FANCD2 – Fanconi anemia group D2 protein in Homo sapiens [Q9BXW9] (entries 1 to 265 of 531)

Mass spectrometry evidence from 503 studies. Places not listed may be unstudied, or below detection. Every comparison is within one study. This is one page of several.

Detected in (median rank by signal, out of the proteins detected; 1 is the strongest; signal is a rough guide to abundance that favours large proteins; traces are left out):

* cervical squamous cell carcinoma cells  no. 700 of 6300 (1 study)
* GP2d cells  no. 820 of 6200 (1 study)
* K029A cells  no. 900 of 6600 (1 study)
* NALM-6 cells  no. 1200 of 8100 (1 study)
* iPSC-derived cardiomyocyte differentiation culture  no. 960 of 4400 (1 study)
* embryoid bodies  no. 1300 of 7200 (1 study)
* Huh7 cells (Homo sapiens with MERS coronavirus)  no. 1300 of 6900 (1 study)
* NT2-D1 cells  no. 1100 of 4800 (1 study)
* A549 cells (Homo sapiens with Simian adenovirus Y25 with Severe acute respiratory syndrome coronavirus 2)  no. 1300 of 6400 (1 study)
* D283 Med cells  no. 1600 of 9600 (1 study)
* MEG-01 cells  no. 1500 of 7400 (1 study)
* OCI-Ly1 cells  no. 1600 of 7900 (1 study)
* SEM cells  no. 1700 of 8100 (1 study)
* Mast97 cells  no. 1800 of 8700 (1 study)
* MUTZ-3 cells  no. 1200 of 4200 (1 study)
* JJN-3 cells  no. 1800 of 8400 (1 study)
* Huh7 cells (Homo sapiens with SARS coronavirus)  no. 1600 of 6500 (1 study)
* C-28/I2 cells  no. 1200 of 3800 (1 study)
* LM2 cells  no. 1700 of 7400 (1 study)
* MEL202 R625G-DEG cells  no. 1900 of 7900 (1 study)
* NCI-H1568 cells  no. 1800 of 7200 (1 study)
* giant cell tumor of bone cells  no. 1900 of 7000 (1 study)
* T-ALL cells  no. 1900 of 7500 (1 study)
* MAST109 cells  no. 2100 of 8700 (1 study)
* embryonic stem cells  no. 1900 of 7200 (5 studies, 1200 to 3900)
* ML-2 cells  no. 1700 of 5800 (1 study)
* cultured breast cell line  no. 1900 of 6900 (1 study)
* A673 cells  no. 1800 of 6300 (1 study)
* TEX cells  no. 1900 of 6800 (1 study)
* T-REx-293 cells  no. 2000 of 7100 (2 studies, 1600 to 2400)
* HAP1 cells  no. 2000 of 7100 (11 studies, middle half 1300 to 3100)
* SK-BR-3 cells  no. 1800 of 5600 (1 study)
* KG-1 cells  no. 1900 of 6000 (1 study)
* induced pluripotent stem cells  no. 2100 of 7500 (16 studies, middle half 1700 to 2700)
* SKM-1 cells  no. 1900 of 6000 (1 study)
* stem cell-derived cerebral organoids  no. 1900 of 5600 (1 study)
* LNCaP AI cells  no. 2100 of 6700 (1 study)
* iPS cells  no. 1600 of 3800 (4 studies, 1500 to 3800)
* Jurkat cells  no. 2100 of 6500 (13 studies, middle half 1400 to 2700)
* TIG-3 cells  no. 2100 of 6700 (1 study)
* HUVEC-CS cells  no. 2000 of 5900 (1 study)
* A549 cells (Homo sapiens with Human adenovirus C serotype 5)  no. 2000 of 5600 (1 study)
* HEL92.1.7 cells  no. 2000 of 5800 (1 study)
* KCNR cells  no. 2400 of 8700 (1 study)
* Huh7 cells (Homo sapiens with Severe acute respiratory syndrome coronavirus 2)  no. 2300 of 7600 (1 study)
* HEK293T cells  no. 2000 of 5700 (36 studies, middle half 1400 to 2500)
* Flp-In T-REx 293 cells  no. 2500 of 8300 (1 study)
* 293T cells (Homo sapiens with Severe acute respiratory syndrome coronavirus 2)  no. 2300 of 7600 (1 study)
* HL-60 cells  no. 2100 of 5700 (3 studies, 1500 to 3700)
* SUM159PT cells  no. 2200 of 6400 (3 studies, 1900 to 2300)
* NB4 cells  no. 2100 of 6000 (1 study)
* A549-ACE2 cells  no. 2100 of 5700 (2 studies, 2000 to 2200)
* GAMG cells  no. 2400 of 7400 (1 study)
* ovarian clear cell carcinoma cells  no. 2200 of 6100 (1 study)
* MDA-MB-231-LM2 cells  no. 2100 of 5600 (1 study)
* T2 cells  no. 1900 of 4700 (1 study)
* A549 cells (Homo sapiens with Influenza B virus)  no. 2000 of 5300 (1 study)
* U937 cells  no. 2100 of 5800 (5 studies, 1600 to 2500)
* HT-1080 cells  no. 2600 of 8500 (2 studies, 1400 to 3800)
* KBM-7 cells  no. 2500 of 7500 (1 study)
* MCF7 and T47D cells  no. 2500 of 7400 (1 study)
* HMC3 cells  no. 2600 of 8200 (1 study)
* ChiPS4 cells  no. 1800 of 3900 (1 study)
* renal proximal tubular epithelial cells (Homo sapiens with BK polyomavirus)  no. 2500 of 7500 (1 study)
* BT-20 cells  no. 2600 of 8100 (1 study)
* iPSC-derived cardiac cells  no. 2400 of 6800 (1 study)
* LPS141 cells  no. 2400 of 6600 (1 study)
* Huh7 xenograft tumor (Homo sapiens with Mus musculus)  no. 1900 of 4400 (1 study)
* MOLT-4 cells  no. 2200 of 5600 (2 studies, 2000 to 2400)
* KYSE-270 cells  no. 2700 of 8300 (1 study)
* MFM223 and MDA-MB-231 cells  no. 2500 of 6900 (1 study)
* cultured cancer cells  no. 2700 of 8300 (1 study)
* MDA-MB-435 cells  no. 1400 of 2000 (1 study)
* PL-21 cells  no. 2300 of 5700 (1 study)
* PLB-985 cells  no. 2300 of 5900 (1 study)
* osteosarcoma cells  no. 2500 of 7100 (1 study)
* KM12 cells  no. 2200 of 5500 (2 studies, 1700 to 2800)
* renal proximal tubular epithelial cells  no. 2600 of 7500 (1 study)
* U1 cells (Homo sapiens with Human immunodeficiency virus 1)  no. 2400 of 6400 (1 study)
* RPMI-8226 cells  no. 2400 of 6200 (2 studies, 1900 to 2900)
* SCaBER cells  no. 2200 of 5400 (1 study)
* HEK293 cells  no. 2500 of 6800 (36 studies, middle half 2000 to 3300)
* KM12L4a cells  no. 2300 of 5600 (1 study)
* CD4+ T cells  no. 2700 of 7700 (2 studies, 2400 to 3000)
* HEK293T cells (Homo sapiens with Severe acute respiratory syndrome coronavirus 2)  no. 2200 of 5200 (1 study)
* brain organoids (Homo sapiens with Oropouche virus)  no. 2200 of 5200 (1 study)
* HEK293 Flp-In cells  no. 2900 of 8400 (1 study)
* 293T cells  no. 2300 of 5400 (2 studies, 2200 to 2300)
* colorectal cancer organoids  no. 2500 of 6200 (1 study)
* Flp-In 293 cells  no. 2700 of 7700 (1 study)
* A2780 cells  no. 2700 of 7300 (3 studies, 2200 to 3200)
* A549-hACE2 cells (Homo sapiens with Severe acute respiratory syndrome coronavirus 2)  no. 2600 of 6700 (1 study)
* 1321N1 cells  no. 3300 of 11000 (1 study)
* SET-2 cells  no. 2500 of 5900 (1 study)
* A549-ACE2 cells (Homo sapiens with Severe acute respiratory syndrome coronavirus 2)  no. 2500 of 5700 (2 studies, 2200 to 2700)
* U2OS cells  no. 2600 of 6600 (13 studies, middle half 2200 to 3000)
* lymphoma cell lines  no. 3100 of 9100 (1 study)
* A549-hACE2 cells  no. 2700 of 6700 (1 study)
* low-grade serous ovarian cancer cells  no. 1900 of 3400 (1 study)
* SKOV3-IP1 cells  no. 2600 of 6300 (1 study)
* OCI-AML2 cells  no. 2600 of 6100 (1 study)
* MNT-1 cells  no. 2500 of 5800 (2 studies, 1400 to 3700)
* SIG-M5 cells  no. 2600 of 5800 (1 study)
* SH-SY5Y cells  no. 2900 of 7500 (12 studies, middle half 2200 to 4000)
* SK-MEL-28 cells  no. 2800 of 7000 (2 studies, 1900 to 3800)
* HPAC cells  no. 2700 of 6100 (1 study)
* JeKo-1 cells  no. 2500 of 5500 (1 study)
* SK-N-BE(2) cells  no. 2800 of 6600 (2 studies, 2100 to 3400)
* K562 cells  no. 2900 of 6900 (17 studies, middle half 1700 to 3500)
* THP-1 cells  no. 2700 of 6100 (9 studies, middle half 1300 to 3700)
* Hep3B2.1-7 cells  no. 2800 of 6600 (1 study)
* OVCAR-8 cells  no. 2800 of 6600 (1 study)
* melanoma cells  no. 3000 of 7400 (1 study)
* MM6 cells  no. 2700 of 5900 (1 study)
* KG-1a cells  no. 2700 of 6000 (1 study)
* A549 cells (Homo sapiens with Influenza A virus)  no. 3000 of 7100 (4 studies, 2700 to 3200)
* OCI-AML5 cells  no. 2700 of 5900 (1 study)
* MCF-7 cells  no. 2900 of 6900 (15 studies, middle half 2200 to 3800)
* Calu-3 cells (Homo sapiens with Severe acute respiratory syndrome coronavirus 2)  no. 3100 of 7400 (3 studies, 2700 to 5100)
* iPSC-derived neurons  no. 2900 of 6800 (4 studies, 2100 to 4000)
* Huh7 cells  no. 3100 of 7400 (8 studies, middle half 2500 to 3600)
* Caco-2 cells  no. 3000 of 7100 (2 studies, 2900 to 3100)
* HCT116 cells  no. 2900 of 6500 (18 studies, middle half 2100 to 3600)
* SNU-423 cells  no. 2900 of 6600 (1 study)
* neural stem cells  no. 3300 of 8400 (2 studies, 2300 to 4400)
* H9 embryonic stem cells  no. 2500 of 4600 (1 study)
* HepG2 cells  no. 2900 of 6200 (8 studies, middle half 2500 to 3400)
* MelJuSo cells  no. 3000 of 6700 (1 study)
* LS180 cells  no. 3800 of 11000 (1 study)
* SU.86.86 cells  no. 3300 of 7900 (1 study)
* SW620 cells  no. 3000 of 6800 (3 studies, 2900 to 4200)
* bone marrow mesenchymal stem cells  no. 3100 of 7100 (1 study)
* HaCaT cells  no. 3400 of 8400 (3 studies, 2600 to 5200)
* HCT-15 cells  no. 2700 of 5400 (1 study)
* SUP-T1 cells  no. 2100 of 3100 (1 study)
* A375 cells  no. 2900 of 6200 (6 studies, 1900 to 4200)
* OE33 cells  no. 2800 of 5500 (1 study)
* OMM2.3 cells  no. 2200 of 3300 (1 study)
* Ishikawa cells  no. 3100 of 6800 (1 study)
* UM-UC-3 cells  no. 2700 of 5200 (1 study)
* SK-MEL-239 cells  no. 2600 of 4700 (1 study)
* neural progenitor cells  no. 3300 of 7500 (2 studies)
* OV81.2 cells  no. 3200 of 7200 (1 study)
* NB1 cells  no. 3500 of 8300 (2 studies, 2500 to 4500)
* RKO cells  no. 3200 of 7000 (5 studies, 1900 to 3600)
* RS4;11 cells  no. 2900 of 5800 (1 study)
* Kasumi-1 cells  no. 2600 of 4500 (3 studies, 1600 to 2600)
* 451Lu cells  no. 2400 of 4000 (1 study)
* SK-MEL-2 cells  no. 3100 of 6600 (1 study)
* LS1034 cells  no. 3400 of 7900 (1 study)
* HSB-2 cells  no. 2200 of 3300 (1 study)
* T24 cells  no. 3400 of 7700 (2 studies, 2500 to 4400)
* SiHa cells (Homo sapiens with Human papillomavirus type 16)  no. 2500 of 3900 (1 study)
* Expi293F cells  no. 2300 of 3400 (1 study)
* OCI-AML3 cells  no. 3100 of 6000 (1 study)
* urothelial cells (Homo sapiens with BK polyomavirus)  no. 3400 of 7500 (1 study)
* Caco-2 cells (Homo sapiens with Severe acute respiratory syndrome coronavirus 2)  no. 3200 of 6300 (2 studies, 3100 to 3300)
* iPSC-derived neuronal cells  no. 3500 of 7600 (1 study)
* MOLT-16 cells  no. 2300 of 3400 (1 study)
* ALL-SIL cells  no. 2300 of 3300 (1 study)
* MM.1S cells  no. 3200 of 6400 (4 studies, 1800 to 4800)
* SD-1 cells  no. 3000 of 5700 (1 study)
* urothelial cells  no. 3500 of 7500 (1 study)
* RD cells  no. 3500 of 7700 (2 studies, 2800 to 4200)
* RC-K8 cells  no. 3600 of 7800 (1 study)
* iPSC-derived cardiomyocytes  no. 3700 of 8600 (2 studies, 3400 to 4000)
* ES-2 cells  no. 2800 of 4800 (1 study)
* MIA PaCa-2 cells  no. 3300 of 6500 (2 studies, 3000 to 3500)
* T cells  no. 2600 of 4100 (2 studies, 2300 to 2800)
* foreskin fibroblasts  no. 3500 of 7200 (1 study)
* GSC456 glioblastoma stem cells  no. 3400 of 7000 (1 study)
* HEL cells  no. 3000 of 5500 (1 study)
* Ramos cells  no. 3300 of 6600 (3 studies, 3000 to 4100)
* UT-7 cells  no. 3100 of 5900 (1 study)
* NLF cells  no. 2500 of 3600 (1 study)
* NCI-H929 cells  no. 3800 of 8500 (1 study)
* Mono-Mac-6 cells  no. 3200 of 6000 (1 study)
* 22Rv1 cells  no. 3200 of 6000 (5 studies, 1900 to 3600)
* pluripotent stem cells  no. 3100 of 5600 (1 study)
* WM239A cells  no. 3500 of 7200 (1 study)
* A549 cells  no. 3400 of 6700 (16 studies, middle half 2900 to 4000)
* glioblastoma cells  no. 3900 of 8700 (2 studies, 1800 to 6000)
* EA.hy926 cells  no. 3700 of 7900 (2 studies, 3300 to 4100)
* glioma stem cells  no. 3900 of 8500 (2 studies, 3800 to 3900)
* JHOC-5 cells  no. 3500 of 6900 (2 studies, 3000 to 3900)
* CCRF-CEM cells  no. 2500 of 3600 (1 study)
* H460 cells  no. 3400 of 6500 (1 study)
* IGROV1 cells  no. 3000 of 5200 (1 study)
* BLM cells  no. 3700 of 7700 (1 study)
* HaCaT cells (Homo sapiens with Human alphaherpesvirus 1)  no. 3200 of 5800 (1 study)
* HSMM-C3 cells  no. 2700 of 4100 (1 study)
* NCI-H1975 cells  no. 3800 of 7900 (1 study)
* cerebral organoids  no. 3200 of 5400 (1 study)
* SNU-C5 cells (Homo sapiens with Escherichia coli)  no. 4100 of 9100 (1 study)
* NCI-H660 cells  no. 4300 of 9500 (1 study)
* testis  no. 3300 of 5700 (1 study)
* T47D cells  no. 3400 of 5900 (3 studies, 1900 to 3500)
* OECM-1 cells  no. 3600 of 6700 (1 study)
* Panc-1 cells  no. 3700 of 7100 (4 studies, 2700 to 5600)
* ovarian tumor  no. 3500 of 6400 (1 study)
* SW480 cells  no. 3800 of 7400 (6 studies, 2600 to 5100)
* Burkitt lymphoma tumor  no. 3100 of 4900 (1 study)
* KM12SM cells  no. 3600 of 6700 (1 study)
* SNU-C5 cells  no. 4000 of 8000 (1 study)
* osteoblasts  no. 3800 of 7100 (1 study)
* MOLM-13 cells  no. 3900 of 7600 (2 studies, 3800 to 4000)
* 1BR3-hTERT cells  no. 3900 of 7400 (1 study)
* EOL-1 cells  no. 3500 of 5900 (1 study)
* LX-2 cells  no. 3900 of 7300 (2 studies, 3100 to 4600)
* MV4-11 cells  no. 3500 of 6000 (3 studies, 2400 to 4900)
* cancer cell lines  no. 3800 of 6900 (2 studies, 3700 to 4000)
* LNCaP cells  no. 3700 of 6600 (3 studies, 2400 to 4300)
* DLD-1 cells  no. 4400 of 8900 (3 studies, 4000 to 5300)
* CD8+ CAR-T cells  no. 3700 of 6400 (1 study)
* trophectoderm-like cells  no. 4400 of 8600 (1 study)
* Huh1 cells  no. 3600 of 5900 (2 studies, 1800 to 5500)
* hESC-derived organoids  no. 4000 of 7200 (1 study)
* SW1990 cells  no. 4000 of 7000 (1 study)
* colon cancer cells  no. 3700 of 6100 (1 study)
* Calu-3 cells  no. 4100 of 7400 (2 studies, 3100 to 5200)
* HCCLM3 cells  no. 3700 of 5800 (1 study)
* induced neurons  no. 3800 of 6400 (3 studies, 1700 to 4100)
* prostate cancer cells  no. 4400 of 8400 (2 studies, 3900 to 4800)
* LM3 cells  no. 3500 of 5300 (1 study)
* HPAF-II cells  no. 3400 of 4900 (1 study)
* NCI-H292 cells  no. 3700 of 6000 (1 study)
* KM12C cells  no. 4000 of 6800 (1 study)
* trophoblast stem cells  no. 3500 of 5200 (2 studies, 3000 to 4000)
* H1299 cells  no. 4200 of 7500 (2 studies, 3700 to 4600)
* Panc 10.05 cells  no. 3600 of 5500 (1 study)
* A431 cells  no. 4300 of 7900 (1 study)
* fibroblasts (Homo sapiens with Murine respirovirus)  no. 4200 of 7300 (1 study)
* MDA-MB-231 cells  no. 4000 of 6500 (6 studies, 2100 to 4900)
* SK-MEL-147 cells  no. 4400 of 8000 (1 study)
* SK-N-BE(2) cells (Homo sapiens with Human alphaherpesvirus 3)  no. 3700 of 5600 (1 study)
* BT-549 cells  no. 4200 of 7200 (2 studies, 4000 to 4500)
* CD4+ CAR-T cells  no. 3600 of 5100 (1 study)
* QBI-293 cells  no. 4200 of 7000 (1 study)
* ME-1 cells  no. 3800 of 5800 (1 study)
* fibroblasts  no. 4400 of 7500 (2 studies, 4200 to 4500)
* Hs 578T cells  no. 3700 of 5500 (1 study)
* synovial fibroblasts  no. 3900 of 6000 (1 study)
* LP-1 cells  no. 4600 of 8100 (1 study)
* DU145 cells  no. 4000 of 6000 (1 study)
* VCaP cells  no. 4300 of 7100 (1 study)
* U-87 MG cells  no. 4600 of 7900 (2 studies, 3700 to 5400)
* CD34+ hematopoietic stem/progenitor cells  no. 4300 of 7000 (1 study)
* AC16 cells  no. 4200 of 6500 (2 studies, 4100 to 4200)
* iPSC-derived astrocytes (Homo sapiens with JC polyomavirus)  no. 4600 of 7600 (1 study)
* OVCAR-3 cells  no. 4900 of 8700 (2 studies, 4600 to 5200)
* HFFF2 cells (Homo sapiens with Human betaherpesvirus 5)  no. 4400 of 6800 (1 study)
* NCI-H2030 cells  no. 4200 of 6200 (1 study)
* BT-474 cells  no. 4200 of 6100 (3 studies, 2000 to 4200)
* placenta barrier model  no. 4500 of 7000 (1 study)
* SW1463 cells  no. 5000 of 8600 (1 study)
* gastric cancer cell lines  no. 4700 of 7500 (1 study)
* iPSC-derived midbrain progenitor cells  no. 4400 of 6700 (1 study)
* HT-29 cells  no. 5000 of 8300 (4 studies, 2900 to 6400)
* OPM-2 cells  no. 5000 of 8100 (1 study)
* MDA-MB-468 cells  no. 4500 of 6700 (3 studies, 1900 to 5400)
* SaOS-2 cells  no. 4600 of 7000 (1 study)
* PC-3 cells  no. 5100 of 8300 (2 studies, 4800 to 5300)
* HMy2.C1R cells  no. 5000 of 7700 (1 study)
* A-498 cells  no. 4900 of 7400 (1 study)
* Merkel cell carcinoma xenograft tumor (Homo sapiens with Mus musculus)  no. 6000 of 11000 (1 study)